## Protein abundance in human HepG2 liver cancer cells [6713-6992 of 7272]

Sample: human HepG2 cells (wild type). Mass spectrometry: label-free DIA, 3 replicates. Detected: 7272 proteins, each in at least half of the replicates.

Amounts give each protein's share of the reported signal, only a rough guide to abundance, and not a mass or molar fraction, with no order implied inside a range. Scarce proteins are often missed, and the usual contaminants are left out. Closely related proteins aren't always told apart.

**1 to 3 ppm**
gene	accession	protein
ABL1	P00519	Tyrosine-protein kinase ABL1
ANTXR2	P58335	Anthrax toxin receptor 2
ARHGAP39	Q9C0H5	Rho GTPase-activating protein 39
ARL5B	Q96KC2	ADP-ribosylation factor-like protein 5B
ASB7	Q9H672	Ankyrin repeat and SOCS box protein 7
ATG2B	Q96BY7	Autophagy-related protein 2 homolog B
ATXN1	P54253	Ataxin-1
BICRA	Q9NZM4	BRD4-interacting chromatin-remodeling complex-associated protein
BOK	Q9UMX3	Bcl-2-related ovarian killer protein
CCM2	Q9BSQ5	Cerebral cavernous malformations 2 protein
CD14	P08571	Monocyte differentiation antigen CD14
CDK16	Q00536	Cyclin-dependent kinase 16
CLASRP	Q8N2M8	CLK4-associating serine/arginine rich protein
CLK4	Q9HAZ1	Dual specificity protein kinase CLK4
CYP3A7	P24462	Cytochrome P450 3A7
DMXL1	Q9Y485	DmX-like protein 1
EOGT	Q5NDL2	EGF domain-specific O-linked N-acetylglucosamine transferase
EPC1	Q9H2F5	Enhancer of polycomb homolog 1
FLCN	Q8NFG4	Folliculin
GNMT	Q14749	Glycine N-methyltransferase
GREB1	Q4ZG55	Protein GREB1
HPS5	Q9UPZ3	BLOC-2 complex member HPS5
KDM6A	O15550	Lysine-specific demethylase 6A
LRP11	Q86VZ4	Low-density lipoprotein receptor-related protein 11
LRR1	Q96L50	Leucine-rich repeat protein 1
MAML1	Q92585	Mastermind-like protein 1
MAN1A2	O60476	Mannosyl-oligosaccharide 1,2-alpha-mannosidase IB
MARF1	Q9Y4F3	Meiosis regulator and mRNA stability factor 1
MFSD9	Q8NBP5	Major facilitator superfamily domain-containing protein 9
MIDEAS	Q6PJG2	Mitotic deacetylase-associated SANT domain protein
MLLT10	P55197	Protein AF-10
NAB1	Q13506	NGFI-A-binding protein 1
NKIRAS1	Q9NYS0	NF-kappa-B inhibitor-interacting Ras-like protein 1
NR2F1	P10589	COUP transcription factor 1
NRCAM	Q92823	Neuronal cell adhesion molecule
NUDT18	Q6ZVK8	8-oxo-dGDP phosphatase NUDT18
PARD6G	Q9BYG4	Partitioning defective 6 homolog gamma
PDP1	Q9P0J1	[Pyruvate dehydrogenase [acetyl-transferring]]-phosphatase 1, mitochondrial
PPP2R5C	Q13362	Serine/threonine-protein phosphatase 2A 56 kDa regulatory subunit gamma isoform
PPP4R4	Q6NUP7	Serine/threonine-protein phosphatase 4 regulatory subunit 4
PROM1	O43490	Prominin-1
R3HDM4	Q96D70	R3H domain-containing protein 4
RALGPS2	Q86X27	Ras-specific guanine nucleotide-releasing factor RalGPS2
RINL	Q6ZS11	Ras and Rab interactor-like protein
RNF146	Q9NTX7	E3 ubiquitin-protein ligase RNF146
SERPINB8	P50452	Serpin B8
SESN1	Q9Y6P5	Sestrin-1
SGCE	A0A2R8Y4P8	Epsilon-sarcoglycan
SIPA1L1	O43166	Signal-induced proliferation-associated 1-like protein 1
SLCO4C1	Q6ZQN7	Solute carrier organic anion transporter family member 4C1
TGFBR1	P36897	TGF-beta receptor type-1
TMEM237	Q96Q45	Transmembrane protein 237
TRMT10A	Q8TBZ6	tRNA methyltransferase 10 homolog A
TRPT1	Q86TN4	tRNA 2'-phosphotransferase 1
TSPAN6	O43657	Tetraspanin-6
UGT2B4	P06133	UDP-glucuronosyltransferase 2B4
UNC13B	A0A1B0GUS7	Unc-13 homolog B
USP37	Q86T82	Ubiquitin carboxyl-terminal hydrolase 37
WDR7	Q9Y4E6	WD repeat-containing protein 7
ZNF124	Q15973	Zinc finger protein 124
ZNF609	O15014	Zinc finger protein 609

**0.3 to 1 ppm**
gene	accession	protein
A0A087WZ62	A0A087WZ62	Mannosyltransferase
ABCC3	O15438	ATP-binding cassette sub-family C member 3
ACACB	O00763	Acetyl-CoA carboxylase 2
ACVR1	Q04771	Activin receptor type-1
AGAP1	Q9UPQ3	Arf-GAP with GTPase, ANK repeat and PH domain-containing protein 1
AGGF1	Q8N302	Angiogenic factor with G patch and FHA domains 1
AGO3	Q9H9G7	Protein argonaute-3
AGTPBP1	Q9UPW5	Cytosolic carboxypeptidase 1
ALG3	Q92685	Dol-P-Man:Man(5)GlcNAc(2)-PP-Dol alpha-1,3-mannosyltransferase
ANGEL2	Q5VTE6	Protein angel homolog 2
ANKHD1	D6RHC4	Ankyrin repeat and KH domain containing 1
ANKRD27	Q96NW4	Ankyrin repeat domain-containing protein 27
AP5S1	Q9NUS5	AP-5 complex subunit sigma-1
APBA3	O96018	Amyloid-beta A4 precursor protein-binding family A member 3
APLF	Q8IW19	Aprataxin and PNK-like factor
ARFGEF3	Q5TH69	Brefeldin A-inhibited guanine nucleotide-exchange protein 3
ARL13B	Q3SXY8	ADP-ribosylation factor-like protein 13B
ARMC10	Q8N2F6	Armadillo repeat-containing protein 10
ARMH3	Q5T2E6	Armadillo-like helical domain-containing protein 3
ARVCF	O00192	Splicing regulator ARVCF
ASAP1	Q9ULH1	Arf-GAP with SH3 domain, ANK repeat and PH domain-containing protein 1
ATF6	P18850	Cyclic AMP-dependent transcription factor ATF-6 alpha
ATF7	P17544	Cyclic AMP-dependent transcription factor ATF-7
ATR	Q13535	Serine/threonine-protein kinase ATR
ATRIP	Q8WXE1	ATR-interacting protein
B4GALT5	O43286	Beta-1,4-galactosyltransferase 5
BACH1	O14867	Transcription regulator protein BACH1
BCORL1	Q5H9F3	BCL-6 corepressor-like protein 1
BMPR1A	P36894	Bone morphogenetic protein receptor type-1A
BRIP1	Q9BX63	Fanconi anemia group J protein
BRWD1	Q9NSI6	Bromodomain and WD repeat-containing protein 1
C1GALT1C1	Q96EU7	C1GALT1-specific chaperone 1
C1orf159	Q96HA4	Uncharacterized protein C1orf159
CACUL1	Q86Y37	CDK2-associated and cullin domain-containing protein 1
CALML4	Q96GE6	Calmodulin-like protein 4
CARMIL1	Q5VZK9	F-actin-uncapping protein LRRC16A
CD36	P16671	Platelet glycoprotein 4
CDC7	O00311	Cell division cycle 7-related protein kinase
CDCA7L	Q96GN5	Cell division cycle-associated 7-like protein
CDK5RAP2	Q96SN8	CDK5 regulatory subunit-associated protein 2
CDK8	P49336	Cyclin-dependent kinase 8
CDKN1B	P46527	Cyclin-dependent kinase inhibitor 1B
CDO1	Q16878	Cysteine dioxygenase type 1
CDS2	O95674	Phosphatidate cytidylyltransferase 2
CENPS	Q8N2Z9	Centromere protein S
CEP57	Q86XR8	Centrosomal protein of 57 kDa
CLEC16A	Q2KHT3	Protein CLEC16A
CNTNAP1	P78357	Contactin-associated protein 1
COL6A1	P12109	Collagen alpha-1(VI) chain
CRLF3	Q8IUI8	Cytokine receptor-like factor 3
CRTC3	Q6UUV7	CREB-regulated transcription coactivator 3
CTIF	O43310	CBP80/20-dependent translation initiation factor
DDX11	Q96FC9	ATP-dependent DNA helicase DDX11
DGCR2	P98153	Integral membrane protein DGCR2/IDD
DHTKD1	Q96HY7	2-oxoadipate dehydrogenase complex component E1
DIO1	P49895	Type I iodothyronine deiodinase
DKK4	Q9UBT3	Dickkopf-related protein 4
DNAJC12	Q9UKB3	DnaJ homolog subfamily C member 12
DNAJC30	Q96LL9	DnaJ homolog subfamily C member 30, mitochondrial
DPCD	Q9BVM2	Protein DPCD
DUSP22	Q9NRW4	Dual specificity protein phosphatase 22
EPB41L4B	Q9H329	Band 4.1-like protein 4B
ERF	P50548	ETS domain-containing transcription factor ERF
ESPL1	Q14674	Separin
EVI5	O60447	Ecotropic viral integration site 5 protein homolog
FAM3B	P58499	Protein FAM3B
FBXL19	H3BME1	F-box/LRR-repeat protein 19
FBXL6	Q8N531	F-box/LRR-repeat protein 6
FBXO7	Q9Y3I1	F-box only protein 7
FEM1B	Q9UK73	Protein fem-1 homolog B
FOXRED2	Q8IWF2	FAD-dependent oxidoreductase domain-containing protein 2
FREM1	Q5H8C1	FRAS1-related extracellular matrix protein 1
FST	P19883	Follistatin
FUT8	Q9BYC5	Alpha-(1,6)-fucosyltransferase
FXYD2	P54710	Sodium/potassium-transporting ATPase subunit gamma
FZR1	Q9UM11	Fizzy-related protein homolog
GPHA2	Q96T91	Glycoprotein hormone alpha-2
HACD1	B0YJ81	Very-long-chain (3R)-3-hydroxyacyl-CoA dehydratase 1
HAUS2	Q9NVX0	HAUS augmin-like complex subunit 2
HERC2	O95714	E3 ubiquitin-protein ligase HERC2
HERC4	Q5GLZ8	Probable E3 ubiquitin-protein ligase HERC4
HES1	Q14469	Transcription factor HES-1
ICE2	Q659A1	Little elongation complex subunit 2
IGFBP2	P18065	Insulin-like growth factor-binding protein 2
JMJD1C	Q15652	Probable JmjC domain-containing histone demethylation protein 2C
JRK	O75564	Jerky protein homolog
KAT5	Q92993	Histone acetyltransferase KAT5
KCTD21	Q4G0X4	BTB/POZ domain-containing protein KCTD21
KDM4B	O94953	Lysine-specific demethylase 4B
KIFAP3	Q92845	Kinesin-associated protein 3
KLF13	Q9Y2Y9	Krueppel-like factor 13
KYAT1	Q16773	Kynurenine--oxoglutarate transaminase 1
L1RE1	Q9UN81	LINE-1 retrotransposable element ORF1 protein
LIMS1	P48059	LIM and senescent cell antigen-like-containing domain protein 1
LRRC42	Q9Y546	Leucine-rich repeat-containing protein 42
LSM11	P83369	U7 snRNA-associated Sm-like protein LSm11
MAP3K20	Q9NYL2	Mitogen-activated protein kinase kinase kinase 20
MAPKAP1	Q9BPZ7	Target of rapamycin complex 2 subunit MAPKAP1
MAPKAPK5	Q8IW41	MAP kinase-activated protein kinase 5
MAST3	O60307	Microtubule-associated serine/threonine-protein kinase 3
MBD4	O95243	Methyl-CpG-binding domain protein 4
MEF2D	Q14814	Myocyte-specific enhancer factor 2D
MFGE8	Q08431	Lactadherin
MIIP	Q5JXC2	Migration and invasion-inhibitory protein
MKRN1	Q9UHC7	E3 ubiquitin-protein ligase makorin-1
MNT	Q99583	Max-binding protein MNT
MPZL2	O60487	Myelin protein zero-like protein 2
MRTFA	Q969V6	Myocardin-related transcription factor A
MSL2	Q9HCI7	E3 ubiquitin-protein ligase MSL2
NCAPH2	Q6IBW4	Condensin-2 complex subunit H2
NDFIP2	Q9NV92	NEDD4 family-interacting protein 2
NDUFAF6	Q330K2	NADH dehydrogenase (ubiquinone) complex I, assembly factor 6
NF1	P21359	Neurofibromin
NFX1	Q12986	Transcriptional repressor NF-X1
NFYA	P23511	Nuclear transcription factor Y subunit alpha
NR2C1	P13056	Nuclear receptor subfamily 2 group C member 1
NRP1	O14786	Neuropilin-1
NSUN3	Q9H649	tRNA (cytosine(34)-C(5))-methyltransferase, mitochondrial
NUCKS1	Q9H1E3	Nuclear ubiquitous casein and cyclin-dependent kinase substrate 1
OFD1	O75665	Centriole and centriolar satellite protein OFD1
OGFOD2	Q6N063	2-oxoglutarate and iron-dependent oxygenase domain-containing protein 2
OGFOD3	Q6PK18	2-oxoglutarate and iron-dependent oxygenase domain-containing protein 3
OXNAD1	Q96HP4	Oxidoreductase NAD-binding domain-containing protein 1
PAAT	Q9H8K7	ATPase PAAT
PABIR2	Q7Z309	PABIR family member 2
PAK1	Q13153	Serine/threonine-protein kinase PAK 1
PCDHGA1	Q9Y5H4	Protocadherin gamma-A1
PGM2L1	Q6PCE3	Glucose 1,6-bisphosphate synthase
PLA2G12A	Q9BZM1	Group XIIA secretory phospholipase A2
PLEKHA8	Q96JA3	Pleckstrin homology domain-containing family A member 8
PLIN4	Q96Q06	Perilipin-4
PPFIA3	O75145	Liprin-alpha-3
PPIP5K1	Q6PFW1	Inositol hexakisphosphate and diphosphoinositol-pentakisphosphate kinase 1
PRDM15	P57071	PR domain zinc finger protein 15
PRKACB	P22694	cAMP-dependent protein kinase catalytic subunit beta
PRR11	Q96HE9	Proline-rich protein 11
PSEN1	P49768	Presenilin-1
PSMB8	P28062	Proteasome subunit beta type-8
PSMB9	P28065	Proteasome subunit beta type-9
PSMD4	Q5VWC4	26S proteasome non-ATPase regulatory subunit 4
PXMP2	Q9NR77	Peroxisomal membrane protein 2
R3HCC1L	A0A384DVK4	R3H domain and coiled-coil containing 1 like
RAB2B	Q8WUD1	Ras-related protein Rab-2B
RAPGEF2	Q9Y4G8	Rap guanine nucleotide exchange factor 2
RASAL2	Q9UJF2	Ras GTPase-activating protein nGAP
RB1CC1	Q8TDY2	RB1-inducible coiled-coil protein 1
RBSN	Q9H1K0	Rabenosyn-5
RCHY1	Q96PM5	RING finger and CHY zinc finger domain-containing protein 1
RFXAP	O00287	Regulatory factor X-associated protein
RHBDF2	Q6PJF5	Inactive rhomboid protein 2
RNF123	Q5XPI4	E3 ubiquitin-protein ligase RNF123
SAYSD1	Q9NPB0	SAYSvFN domain-containing protein 1
SBF2	Q86WG5	Myotubularin-related protein 13
SCAPER	Q9BY12	S phase cyclin A-associated protein in the endoplasmic reticulum
SCARF2	Q96GP6	Scavenger receptor class F member 2
SELENOS	Q9BQE4	Selenoprotein S
SERPINA11	Q86U17	Serpin A11
SESN2	P58004	Sestrin-2
SFMBT1	Q9UHJ3	Scm-like with four MBT domains protein 1
SGPP1	Q9BX95	Sphingosine-1-phosphate phosphatase 1
SHKBP1	Q8TBC3	SH3KBP1-binding protein 1
SIRPA	P78324	Tyrosine-protein phosphatase non-receptor type substrate 1
SLC1A2	P43004	Excitatory amino acid transporter 2
SLC46A1	Q96NT5	Proton-coupled folate transporter
SMAD3	P84022	Mothers against decapentaplegic homolog 3
SMO	Q99835	Protein smoothened
SMPD1	P17405	Sphingomyelin phosphodiesterase
SNAPC2	Q13487	snRNA-activating protein complex subunit 2
SNX21	Q969T3	Sorting nexin-21
SNX24	Q9Y343	Sorting nexin-24
SP2	Q02086	Transcription factor Sp2
SPATA33	Q96N06	Spermatogenesis-associated protein 33
SPHK2	Q9NRA0	Sphingosine kinase 2
SS18L2	Q9UHA2	SS18-like protein 2
ST3GAL1	Q11201	CMP-N-acetylneuraminate-beta-galactosamide-alpha-2,3-sialyltransferase 1
STIM2	Q9P246	Stromal interaction molecule 2
SWSAP1	Q6NVH7	ATPase SWSAP1
TBC1D7	Q9P0N9	TBC1 domain family member 7
TBC1D8	O95759	TBC1 domain family member 8
TCEA2	Q15560	Transcription elongation factor A protein 2
TDP1	Q9NUW8	Tyrosyl-DNA phosphodiesterase 1
TEPSIN	A0A1B0GV70	AP-4 complex accessory subunit Tepsin
TFDP2	Q14188	Transcription factor Dp-2
TGFB1	P01137	Transforming growth factor beta-1 proprotein
TGIF1	Q15583	Homeobox protein TGIF1
TK2	O00142	Thymidine kinase 2, mitochondrial
TMCC1	O94876	Transmembrane and coiled-coil domains protein 1
TNFRSF10D	Q9UBN6	Tumor necrosis factor receptor superfamily member 10D
TNFRSF21	O75509	Tumor necrosis factor receptor superfamily member 21
TOM1L2	Q6ZVM7	TOM1-like protein 2
TOX3	O15405	TOX high mobility group box family member 3
TRIB3	Q96RU7	Tribbles homolog 3
TUBA8	Q9NY65	Tubulin alpha-8 chain
TUBD1	Q9UJT1	Tubulin delta chain
UBC	F5H265	Ubiquitin C
UPRT	Q96BW1	Uracil phosphoribosyltransferase homolog
UQCC4	Q4G0I0	Ubiquinol-cytochrome c reductase complex assembly factor 4
URGCP	Q8TCY9	Up-regulator of cell proliferation
USP20	Q9Y2K6	Ubiquitin carboxyl-terminal hydrolase 20
VLDLR	P98155	Very low-density lipoprotein receptor
VPS13B	Q7Z7G8	Intermembrane lipid transfer protein VPS13B
WASF3	Q9UPY6	Actin-binding protein WASF3
WDFY3	Q8IZQ1	WD repeat and FYVE domain-containing protein 3
WIPI2	Q9Y4P8	WD repeat domain phosphoinositide-interacting protein 2
YIF1B	Q5BJH7	Protein YIF1B
YJU2B	P13994	Probable splicing factor YJU2B
YOD1	Q5VVQ6	Ubiquitin thioesterase OTU1
ZBTB2	Q8N680	Zinc finger and BTB domain-containing protein 2
ZBTB48	P10074	Zinc finger and BTB domain-containing protein 48
ZFP36L1	Q07352	mRNA decay activator protein ZFP36L1
ZFYVE1	Q9HBF4	Zinc finger FYVE domain-containing protein 1
ZFYVE27	Q5T4F4	Protrudin
ZNF174	Q15697	Zinc finger protein 174
ZNF292	O60281	Zinc finger protein 292
ZNF407	Q9C0G0	Zinc finger protein 407
ZNF747	Q9BV97	Zinc finger protein 747
ZNF8	P17098	Zinc finger protein 8
ZSCAN25	Q6NSZ9	Zinc finger and SCAN domain-containing protein 25
ZXDC	Q2QGD7	Zinc finger protein ZXDC